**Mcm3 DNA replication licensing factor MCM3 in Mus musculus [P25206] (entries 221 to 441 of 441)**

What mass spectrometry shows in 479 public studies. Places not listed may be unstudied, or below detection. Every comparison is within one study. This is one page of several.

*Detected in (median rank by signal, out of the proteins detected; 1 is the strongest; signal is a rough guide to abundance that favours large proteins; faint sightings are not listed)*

- cortical GFP-negative cells — no. 2200 of 4700 (1 study)
- gonadal white adipocytes — no. 2800 of 7600 (1 study)
- glomerulus — no. 2400 of 5100 (4 studies, 1400 to 4300)
- splenic red pulp macrophages — no. 2700 of 6400 (1 study)
- stomach — no. 3000 of 7700 (3 studies, 1400 to 3800)
- primary neurons — no. 3300 of 9200 (1 study)
- cecum — no. 2300 of 4200 (1 study)
- lung — no. 2800 of 6500 (12 studies, middle half 1500 to 3400)
- hippocampal neurons — no. 3000 of 7300 (2 studies, 2500 to 3500)
- pancreatic islets — no. 2800 of 5500 (1 study)
- liver — no. 3000 of 6500 (21 studies, middle half 1500 to 4200)
- pancreas — no. 2800 of 5300 (2 studies, 1100 to 4400)
- visceral adipose tissue — no. 3600 of 8700 (1 study)
- microglia — no. 3100 of 6100 (6 studies, 260 to 4500)
- nucleus pulposus — no. 2600 of 4300 (1 study)
- brown adipose tissue — no. 3600 of 7900 (1 study)
- skeletal muscle — no. 3600 of 7500 (2 studies, 2400 to 4700)
- podocytes — no. 3500 of 7400 (1 study)
- midbrain — no. 3000 of 5100 (1 study)
- forebrain excitatory neurons — no. 3000 of 4700 (1 study)
- retina — no. 3400 of 5800 (1 study)
- liver-recruited macrophages — no. 3100 of 4600 (1 study)
- peritoneal macrophages — no. 3800 of 6800 (1 study)
- subcutaneous adipose tissue — no. 4400 of 8700 (1 study)
- lung fibroblasts — no. 4100 of 7100 (1 study)
- glomeruli — no. 4900 of 9700 (1 study)
- forebrain — no. 4300 of 7600 (1 study)
- kidney glomerulus — no. 5200 of 8800 (1 study)

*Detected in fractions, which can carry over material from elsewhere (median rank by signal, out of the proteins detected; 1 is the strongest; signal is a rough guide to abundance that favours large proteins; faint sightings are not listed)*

- early differentiated embryonic stem cells, chromatin — no. 53 of 4200 (1 study)
- epiblast stem cells, chromatin — no. 69 of 4000 (1 study)
- embryonic stem cells, chromatin — no. 140 of 3400 (6 studies, 31 to 380)
- embryonic stem cells, cytosol — no. 180 of 3300 (1 study)
- embryonic stem cells, nuclear extract — no. 180 of 3200 (2 studies, 160 to 210)
- bone marrow, cytoplasm — no. 300 of 7300 (1 study)
- pancreas, soluble fraction — no. 240 of 4000 (1 study)
- MIN6 cells, extracellular vesicles — no. 120 of 1100 (1 study)
- embryonic fibroblasts, chromatin gradient fraction 4 — no. 170 of 1900 (1 study)
- SCLC cells, extracellular vesicles — no. 210 of 2300 (1 study)
- embryonic stem cells, nucleus — no. 300 of 4200 (3 studies, 110 to 450)
- T-cell blasts, exosomes — no. 280 of 3100 (1 study)
- MH-S cells, extracellular vesicles — no. 340 of 4300 (1 study)
- GT1-7 cells, mitochondria — no. 310 of 3400 (1 study)
- C2C12 cells, cytoplasm — no. 480 of 6900 (1 study)
- hepatic stellate cells, cytosol — no. 370 of 3100 (1 study)
- small intestinal epithelial cells, cytosol — no. 480 of 4900 (1 study)
- neocortex, 80S ribosomes — no. 330 of 2200 (1 study)
- pluripotent stem cells, chromatin — no. 560 of 5600 (1 study)
- embryonic fibroblasts, chromatin gradient fraction 3 — no. 240 of 990 (1 study)
- leptotene/zygotene spermatocytes, chromatin — no. 310 of 1700 (1 study)
- bone marrow, membranes — no. 710 of 8500 (1 study)
- MC3T3-E1 cells, matrix vesicles — no. 320 of 1600 (1 study)
- embryonic stem cells, acid-extracted histones — no. 280 of 1200 (1 study)
- mesothelial cells, cytosol — no. 530 of 4200 (1 study)
- stem cells, chromatin — no. 570 of 4300 (1 study)
- GT1-7 cells, light organelle pellet — no. 530 of 3500 (1 study)
- bone marrow neutrophils, neutrophil extracellular traps — no. 620 of 4600 (1 study)
- embryonic stem cells, mitotic chromosomes — no. 520 of 3100 (1 study)
- induced regulatory T cells, cell surface — no. 500 of 2400 (1 study)
- cancer-associated fibroblasts, culture medium — no. 610 of 3400 (1 study)
- embryonic fibroblasts, culture medium — no. 500 of 2300 (2 studies, 260 to 750)
- mesothelial cells, membranes — no. 820 of 6000 (1 study)
- C2C12 cells, nucleus — no. 810 of 5800 (1 study)
- bone marrow neutrophils, neutrophil extracellular traps (Mus musculus with SFTS virus) — no. 810 of 4200 (1 study)
- iKras PDAC cells, OOPS organic phase — no. 680 of 2800 (1 study)
- pancreatic cancer cells, culture medium — no. 740 of 2800 (1 study)
- hepatic stellate cells, membranes — no. 890 of 3900 (1 study)
- RAW264.7 cells, phagosomes — no. 780 of 2800 (1 study)
- intestinal organoids, mitochondria — no. 800 of 2700 (1 study)
- brown adipocytes, mitochondria — no. 880 of 3200 (1 study)
- J774 macrophages, light membranes — no. 860 of 3100 (1 study)
- T-cell blasts, T-cell immunological synaptosomes — no. 910 of 3300 (1 study)
- embryonic fibroblasts, membranes — no. 1000 of 3700 (1 study)
- brain endothelial cells, extracellular vesicles — no. 1300 of 4900 (1 study)
- small intestinal epithelial cells, membranes — no. 1600 of 6400 (1 study)

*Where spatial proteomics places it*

- nucleus — RAW264.7 cells
- cytoplasm (UniProt gives nucleus and chromosome) — liver
- cytosol (UniProt gives nucleus and chromosome) — RAW264.7 cells

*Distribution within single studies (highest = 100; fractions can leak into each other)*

- blastocyst 100, morula 44, 8-cell embryo 23, 1-cell embryo 18, down to germinal vesicle oocytes 8
- thymus 100, spleen 16, lung 1
- blastocyst 100, morula 66, 8-cell embryo 52, 4-cell embryo 49, down to MII oocytes 35
- BV-2 cells 100, microglia 9, cultured microglia 5
- bone marrow 100, spleen 80, small intestine 43, large intestine 26, down to liver 11
- paw skin 100
- fractions of neural stem cells: cytosol 100, whole 55, nucleus 32
- fractions of 4T1 cells: small extracellular vesicles 100, blebbisomes 83, large extracellular vesicles 62, 2800 g pellet 27, down to motile vesicles 12

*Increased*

- LPS + IL-4 stimulation vs naive, in primary B cells from mouse lymph nodes, activated in culture: 7.2× (n=3)
- activated vs naive, in primary B cells from mouse lymph nodes: 7.3× (n=3)
- LPS and IL-4 (24 h) vs naive, in CD19+ B cells sorted from lymph nodes of adult C57BL/6 mice: 4.3× (n=3)
- anti-CD40 (40 h) vs naive, in B cells purified from lymph nodes of adult C57BL/6 mice: 3.4× (n=3)
- anti-CD40 + IL-4 (40 h) vs naive, in B cells purified from lymph nodes of adult C57BL/6 mice: 7× (n=3)
- anti-IgM (40 h) vs naive, in B cells purified from lymph nodes of adult C57BL/6 mice: 8.9× (n=3)
- anti-IgM + anti-CD40 (40 h) vs naive, in B cells purified from lymph nodes of adult C57BL/6 mice: 8.7× (n=3); this study has 2 more such comparisons
- blastocyst vs full-grown oocyte, in blastocysts from C57BL/6J female x PWK/PhJ male mice, cultured in vitro from 8-cell embryos vs full-grown oocytes of C57BL/6J female mice: 4.7× (n=2)
- sorafenib vs DMSO, in C2C12 mouse myotubes: 2.1× (n=3)
- CD3/CD28 stimulation for 48 h vs not stimulated, Foxk1 knockout, in CD8+ T cells from wild-type mice: 2.8× (n=4)
- DSS colitis day 10 vs healthy, in decellularized extracellular matrix of colon from mice: 2.3× (n=5)
- DSS colitis day 38 vs healthy, in decellularized extracellular matrix of colon from mice: 1.7× (n=5)
- wild-type C. rodentium-attached cells (6 dpi) vs uninfected, in EpCAM+ colonic epithelial cells sorted from distal colon of C57BL/6 mice: 1.9× (n=3)
- CRM12 C. rodentium-attached cells (6 dpi) vs uninfected, in EpCAM+ colonic epithelial cells sorted from distal colon of C57BL/6 mice: 1.8× (n=3)
- EGF + bFGF vs bFGF alone (10-day culture), in astrocytes cultured from postnatal cerebral cortex of C57BL/6J mice: 2.1× (n=4)
- transverse aortic constriction (7 days) vs sham surgery (7 days), in heart tissue of adult mice: 1.9× (n=4)
- Lrrc58 siRNA B vs scramble siRNA, in primary hepatocytes isolated from mouse liver, cultured: 1.5× (n=5)
- wild-type Citrobacter rodentium infection vs uninfected, in intestinal epithelial cells isolated from the colon of mice: 1.5× (n=2)
- liver-specific Uox knockout vs control, in kidney of mice with hepatocyte-specific Uox deletion and control mice: 2.1× (n=6)
- anti-THSD7A IgG vs control IgG, in wild-type mice, in isolated glomeruli of mice: 3.5× (n=7)
- postnatal day 30 vs postnatal day 1, wild type, in whole lenses of postnatal day 30 C57BL/6J mice vs whole lenses of postnatal day 1 C57BL/6J mice: 1.3× (n=3)
- CDAHFD vs regular chow, in liver of mice: 2.9× (n=6)
- 2% cholesterol vs none, both Coasy ASO on CDAHFD, in liver of mice: 2.1× (n=6)
- CCl4 vs olive oil control, in liver of male C57BL/6 mice: 4.3× (n=3)
- hepatocyte Tsc1 knockout with RagA GTP vs wild type, in livers of adult female mice after 24 h fasting: 2.4× (n=4)
- hepatocyte-specific Atg7 knockout vs control, in cytoplasmic fraction of livers from 3-month-old C57BL/6 mice: 6.7×
- hepatocyte Atg7 knockout with p62 S351A vs control, in cytoplasmic fraction of livers from 3-month-old C57BL/6 mice: 7.7×
- partial hepatectomy vs control, in liver of mice: 2.2× (n=7)
- fast food-mimicking diet vs low-fat diet, both at 22 °C for 24 weeks, in liver of adult male mice: 1.9× (n=6)
- high-fat diet vs normal chow diet, in liver of mice: 2.8× (n=8)
- bleomycin (21 days) vs PBS, in wild type, in lung of adult C57BL/6J mice: 1.4× (n=3)
- APP NL-G-F knock-in vs wild type, 12 months old, in CD11b-positive microglia isolated from cerebrum of mice: 2.1× (n=3)
- Cln3Δex7/8 homozygous vs control, at 12 months of age, in acutely isolated (CD11b MACS) microglia from mice: 2.1× (n=4)
- morula vs 8-cell embryo, in mouse oocytes and pre-implantation embryos, zona pellucida removed: 1.9× (n=2)
- 24 h activation with anti-CD3/CD28 vs resting, young mice, in naive CD4+ T cells purified from spleens of mice: 6.1× (n=3)
- cerulein-induced acute pancreatitis vs sham, in pancreas of mice: 1.6× (n=6)
- siRNA knockdown vs negative control siRNA, in cultured NG2-positive pericytes from mouse skin: 1.7× (n=3)
- Oat knockout vs heterozygous, in retina of Oat mutant mouse line: 1.6× (n=4)
- round spermatids vs late diplotene spermatocytes, in sorted male germ cells from mouse testis: 1.8× (n=3)
- spared nerve injury vs sham surgery, 14 days after, in sciatic nerve of 4-week-old female mice: 2.3× (n=5)
- activated (CD11a-positive) vs control (CD11a-negative) CD4+ T cells, in wild-type mice, in flow-sorted splenic CD4+ T cells from Plasmodium chabaudi-infected mice at day 6 of infection: 3.2× (n=3)
- activated (CD11a-positive) vs control (CD11a-negative) CD4+ T cells, in P2rx7 knockout mice, in flow-sorted splenic CD4+ T cells from Plasmodium chabaudi-infected mice at day 6 of infection: 4.8× (n=3)
- Mov10l1 conditional knockout vs littermate control, in testes of adult mice: 1.7× (n=5)

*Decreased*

- trametinib plus nintedanib (7 days) vs untreated, in secreted proteins in concentrated culture supernatant of mouse 9091 pancreatic cancer cells: 5.5× (n=3)
- Eif4a1 knockout vs wild type, in splenic B cells from Cd23-cre mice activated for 24 h on CD40L-expressing feeder cells with IL-4: 1.5× (n=3)
- MYCi361 vs untreated, both activated, in primary B cells from mouse lymph nodes: 3.9× (n=3)
- Compound 27 Elovl1 inhibitor (7 days) vs vehicle, in membrane fraction of bone marrow cells from INR leukemic mice co-cultured with bone marrow endothelial cells: 1.7× (n=3)
- LPS (48 h) vs untreated, wild type, in bone marrow-derived macrophages from mice: 2.9× (n=3)
- CD3/CD28 activation for 48 h vs non-stimulated, empty vector, in primary CD4+ T cells from mice transduced with an empty vector: 1.6× (n=4)
- DSS-induced colitis vs healthy control, in colon of adult C57BL/6 mice: 1.7× (n=2)
- C. rodentium-attached vs non-attached cells, wild-type infection at 6 dpi, in EpCAM+ colonic epithelial cells sorted from distal colon of C57BL/6 mice: 1.3× (n=3)
- Beng50 vs untreated, wild-type cells, in cultured mouse cells with wild-type ZNG1: 1.6× (n=4)
- oxaliplatin (25 uM, 48 h) vs vehicle, in cultured dorsal root ganglion explants of adult wild-type mice: quantified only in Vehicle (n=4)
- RAPIDASH eluate vs sucrose cushion pellet, in ribosome-associated proteins enriched by RAPIDASH from mouse E14 embryonic stem cells vs ribosome-containing sucrose cushion pellet from mouse E14 embryonic stem cells: 1.7× (n=3)
- differentiated enterocyte-like state (Wnt inhibition with IWP-2) vs crypt-like state (Wnt stimulation with CHIR99021), in mini-gut organoids grown from mouse Lgr5+ intestinal stem cells in Matrigel: 2.6× (n=3)
- differentiated (Wnt inhibition, IWP-2) vs crypt-like (Wnt stimulation, CHIR99021), in mini-gut organoids grown in Matrigel from mouse Lgr5+ intestinal stem cells: 2.5× (n=3)
- 4 weeks vs 1 week of age, in kidney of C57BL/6J mice: 6.5× (n=10)
- postnatal day 1 vs embryonic day 15.5, wild type, in whole lenses of postnatal day 1 C57BL/6J mice vs whole lenses of embryonic day 15.5 C57BL/6J mice: 1.6× (n=3)
- AML1-ETO-driven vs MLL-AF9-driven leukemia, in leukemia stem cell-enriched GFP+Kit+ bone marrow cells from mice transplanted with LSK cells transduced with an oncogene: 1.9× (n=4)
- NPLC0393 vs no NPLC0393, both with CCl4, in liver of male C57BL/6 mice: 3.1× (n=3)
- 4 weeks vs 1 week of age, in liver of C57BL/6J mice: 3.2× (n=10)
- treadmill exercise training vs sedentary, both on a high-fat diet, in liver of mice: 2.4× (n=8)
- 450 mOsm/l medium vs 350 mOsm/l control, both at 37 °C, in quiescent primary lung fibroblasts from mice, grown to confluence in culture: 1.6× (n=2)
- Neisseria OMVs (50 µg/mL, 24 h) vs PBS, in mouse macrophages in culture: 1.5× (n=3)
- LPS (100 ng/ml, 24 h) vs untrained, in macrophages differentiated in culture from mouse Hoxb8 progenitors with M-CSF: 1.9× (n=4)
- poly(I:C) (10 µg/ml, 24 h) vs untrained, in macrophages differentiated in culture from mouse Hoxb8 progenitors with M-CSF: 1.8× (n=4)
- day 21 vs day 7 of osteogenic differentiation, in matrix vesicles isolated from extracellular matrix of MC3T3-E1 mouse osteoblast cultures: 3.3× (n=3)
- 8F mini-oocytes (day 21) vs in vivo fully grown oocytes, in oocyte-like cells (mini-oocytes) induced in culture from mouse embryonic stem cells vs fully grown oocytes collected from ovaries of mice: 1.7× (n=3)
- E15.5 vs E14, in neocortex lysate of CD-1 mice: 2.1× (n=3)
- P0 vs E17, in neocortex lysate of CD-1 mice: 3.5× (n=3)
- E17 vs E15.5, in polysome fraction from neocortex of CD-1 mice: 12× (n=3)
- valinomycin vs vehicle, in mouse NIH-3T3 fibroblasts: 3.4× (n=3)
- postnatal day 5 vs day 2, in oocytes isolated from mouse ovaries: 2× (n=6)
- 14-week-old vs 4-week-old females, in sciatic nerve of C57BL/6J mice: quantified only in female 4 wk (n=3)
- zygotene vs leptotene spermatocytes, in sorted male germ cells from mouse testis: 1.6× (n=3)
- 4 weeks vs 1 week of age, in spleen of C57BL/6J mice: 2.2× (n=10)
- 8 weeks vs 4 weeks of age, in spleen of C57BL/6J mice: 1.8× (n=10)
- high-fat diet in low responders vs control diet, in subcutaneous white adipose tissue of adult male C57BL/6 mice: 2.1× (n=5)

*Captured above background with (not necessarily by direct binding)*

- anti-GR pull-down vs IgG pull-down, in wild-type cells, in anti-GR ChIP pull-downs from mouse embryonic fibroblasts: quantified only in wild-type GR (n=3)
- EdU pulse vs DMSO control, harvested immediately, in streptavidin pull-downs of EdU-labelled DNA-bound proteins from murine polyomavirus-infected C57 mouse embryonic fibroblasts: 5.4× (n=5)
- EdU pulse-chase (2 h) vs DMSO control with 2 h chase, in streptavidin pull-downs of EdU-labelled DNA-bound proteins from murine polyomavirus-infected C57 mouse embryonic fibroblasts: 7× (n=5)
- Morc3-3xFLAG pull-down vs untagged control pull-down, in anti-FLAG pull-downs from crosslinked chromatin of mouse embryonic stem cells: 66× (n=3)
- wild-type Morc3-3xFLAG rescue pull-down vs untagged control pull-down, in anti-FLAG pull-downs from crosslinked chromatin of mouse embryonic stem cells: 25× (n=3)
- anti-ESRRB IP vs control antibody IP, asynchronous cells, in control-antibody and anti-ESRRB chromatin immunoprecipitates from crosslinked mouse E14 embryonic stem cells: 2.9× (n=3)
- HDAC6 pull-down in wild-type vs HDAC6 knockout cells, both treated with cytochalasin D, in anti-HDAC6 pull-downs from mouse fibroblast cells: 3.7× (n=3)
- HA-FLAG-CCNF pull-down vs HA-FLAG-TBC1D7 pull-down, in anti-HA pull-downs from mouse N2a cells stably expressing HA-FLAG-tagged proteins: 2.7× (n=3)
- MCM2-TurboID pull-down vs control, in streptavidin pull-downs of biotinylated proteins from S-phase synchronized mouse NIH3T3 cells: 15× (n=2)
- POLE3-TurboID pull-down vs control, in streptavidin pull-downs of biotinylated proteins from S-phase synchronized mouse NIH3T3 cells: 5.3× (n=2)
- CHD1 antibody pull-down vs IgG control pull-down, in anti-CHD1 pull-downs of crosslinked chromatin from mouse prostate adenocarcinoma epithelial cells vs anti-IgG pull-downs of crosslinked chromatin from mouse prostate adenocarcinoma epithelial cells: 19× (n=2)

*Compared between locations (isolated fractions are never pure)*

- MoVes vs small EVs, in extracellular vesicles from mouse 4T1 breast cancer cells: 7× lower (n=3)
- MoVes vs large EVs, in extracellular vesicles from mouse 4T1 breast cancer cells: 5.9× lower (n=3)
- secretory progenitors and deep crypt secretory cells vs stem cells, in Mus musculus: 4.2× lower (n=3)
- GFP-positive interneurons vs GFP-negative cells, both from sham mice, in Mus musculus: 3.1× higher (n=6)
- villi vs crypts, both pair-fed, in Mus musculus: 2.9× lower (n=7)
- nucleus vs whole cell input, in mouse neural stem cells: 1.7× lower (n=4)
- nucleus vs cytosol, in mouse neural stem cells: 3.2× lower (n=4)
- sorted mast cells vs total peritoneal exudate cells, in Mus musculus: 2.8× higher (n=6)
- pDC vs cDC1, in Mus musculus: 2.9× lower (n=4)
- pDC vs cDC2, in Mus musculus: 2.5× lower (n=4)
- TIS vs parental cell lysate, in Mus musculus T-cell blasts: 9× lower (n=3)
- exosomes vs parental cell lysate, in Mus musculus T-cell blasts: 1.8× lower (n=3)
- thymus vs spleen, in Mus musculus: 5.4× higher (n=3)

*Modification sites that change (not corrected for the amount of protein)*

- S160 phosphorylation (P25206): ruxolitinib and EPO vs EPO alone, wild-type JAK2, in mouse Ba/F3 pro-B cells expressing JAK2: 3.6× lower (n=4)
- S160 phosphorylation (P25206): Ybx1 shRNA knockdown vs non-targeting shRNA, in mouse Ba/F3 pro-B cells expressing JAK2 V617F: quantified only in Ybx1 knockdown (n=4)
- S668 phosphorylation (P25206): TNF vs untreated, both insulin-stimulated, in mouse 3T3-L1 adipocytes differentiated in culture: 2.4× higher (n=4)
- S668 phosphorylation (P25206): TNF vs untreated, both unstimulated, in mouse 3T3-L1 adipocytes differentiated in culture: 2.2× higher (n=4)
- S668 phosphorylation (P25206): 450 mOsm/l medium vs 350 mOsm/l control, both at 37 °C, in quiescent primary lung fibroblasts from mice, grown to confluence in culture: 1.9× lower (n=2)
- S668 phosphorylation (P25206): day 3 vs day 1 after plating, Erk1 R84H, in mouse NIH3T3 cell clones stably expressing human Erk1: 2.6× higher (n=3)
- S672 phosphorylation (P25206): LY2090314 (100 nM, 20 min) vs DMSO, in mouse 3T3-L1 adipocytes differentiated in culture: 1.9× lower (n=4)
- S672 phosphorylation (P25206): TNF vs untreated, both insulin-stimulated, in mouse 3T3-L1 adipocytes differentiated in culture: 2.8× higher (n=4)
- S672 phosphorylation (P25206): TNF vs untreated, both unstimulated, in mouse 3T3-L1 adipocytes differentiated in culture: 2.5× higher (n=4)
- S672 phosphorylation (P25206): Ybx1 shRNA knockdown vs non-targeting shRNA, in mouse Ba/F3 pro-B cells expressing JAK2 V617F: 1.6× higher (n=4)
- S672 phosphorylation (P25206): pilocarpine-induced status epilepticus vs mock treatment, both 24 h after, diazepam given to both, in hippocampus of adult male C57BL/6N mice: 2.7× higher (n=4)
- S672 phosphorylation (P25206): 48 h after partial hepatectomy vs before (0 h), in liver of mice undergoing partial hepatectomy: 26× higher (n=2)
- S672 phosphorylation (P25206): 450 mOsm/l medium vs 350 mOsm/l control, both at 37 °C, in quiescent primary lung fibroblasts from mice, grown to confluence in culture: 2.7× lower (n=2)
- S681 phosphorylation (P25206): 450 mOsm/l medium vs 350 mOsm/l control, both at 37 °C, in quiescent primary lung fibroblasts from mice, grown to confluence in culture: 2.8× lower (n=2)
- S708 phosphorylation (P25206): JAK2 V617F vs wild-type JAK2, both untreated, in mouse Ba/F3 pro-B cells expressing JAK2: 1.6× lower (n=4)
- S732 phosphorylation (P25206): JAK2 V617F vs wild-type JAK2, both untreated, in mouse Ba/F3 pro-B cells expressing JAK2: 5.4× higher (n=4)
- S732 phosphorylation (P25206): EPO vs untreated, wild-type JAK2, in mouse Ba/F3 pro-B cells expressing JAK2: 6.7× higher (n=4)
- S732 phosphorylation (P25206): Ybx1 shRNA knockdown vs non-targeting shRNA, in mouse Ba/F3 pro-B cells expressing JAK2 V617F: 2.3× higher (n=4)
- S732 phosphorylation (P25206): 72 h of epiblast-like cell induction vs untreated, in mouse embryonic stem cells (E14TG2a) differentiated towards epiblast-like cells: 3.4× higher (n=4)
- S732 phosphorylation (UID38011): 1 Gy X-rays vs unirradiated, 0.5 h after irradiation, in mouse IB10 embryonic stem cells: 3× higher (n=6)
- S738 phosphorylation (P25206): JAK2 V617F vs wild-type JAK2, both untreated, in mouse Ba/F3 pro-B cells expressing JAK2: 3.4× higher (n=4)
- S738 phosphorylation (P25206): EPO vs untreated, wild-type JAK2, in mouse Ba/F3 pro-B cells expressing JAK2: 3.7× higher (n=4)
- S738 phosphorylation (P25206): 72 h of epiblast-like cell induction vs untreated, in mouse embryonic stem cells (E14TG2a) differentiated towards epiblast-like cells: 2.3× higher (n=4)
- S738 phosphorylation (UID38012): 1 Gy X-rays vs unirradiated, 0.5 h after irradiation, in mouse IB10 embryonic stem cells: 4.8× higher (n=6)
- S738 phosphorylation (UID38012): 1 Gy X-rays vs unirradiated, 4 h after irradiation, in mouse IB10 embryonic stem cells: 2.3× higher (n=6)
- S738 phosphorylation (UID38012): 1 Gy X-rays vs unirradiated, 0.5 h after irradiation, in Lig4 knockout cells, in Lig4 knockout mouse IB10 embryonic stem cells: 4.5× higher (n=4)
- S738 phosphorylation (UID38012): 1 Gy X-rays vs unirradiated, 0.5 h after irradiation, in Xrcc5 (Ku80) knockout cells, in Xrcc5 (Ku80) knockout mouse IB10 embryonic stem cells: 3.8× higher (n=4)
- S738 phosphorylation (UID38012): 1 Gy X-rays vs unirradiated, 4 h after irradiation, in Xrcc5 (Ku80) knockout cells, in Xrcc5 (Ku80) knockout mouse IB10 embryonic stem cells: 2.7× higher (n=4)
- T712 phosphorylation (P25206): pilocarpine-induced status epilepticus vs mock treatment, both 24 h after, diazepam given to both, in hippocampus of adult male C57BL/6N mice: 1.6× higher (n=4)
- T719 phosphorylation (P25206): TNF vs untreated, both insulin-stimulated, in mouse 3T3-L1 adipocytes differentiated in culture: 2.7× higher (n=4)
- T719 phosphorylation (P25206): TNF vs untreated, both unstimulated, in mouse 3T3-L1 adipocytes differentiated in culture: 2.1× higher (n=4)
- T719 phosphorylation (P25206): etoposide (0.5 µM, 4 h) vs untreated, in mouse embryonic stem cells grown in SILAC medium: 1.5× lower (n=2)
- T735 phosphorylation (P25206): ruxolitinib and EPO vs EPO alone, wild-type JAK2, in mouse Ba/F3 pro-B cells expressing JAK2: 1.6× lower (n=4)
- T735 phosphorylation (P25206): 72 h of epiblast-like cell induction vs untreated, in mouse embryonic stem cells (E14TG2a) differentiated towards epiblast-like cells: 5.1× higher (n=4)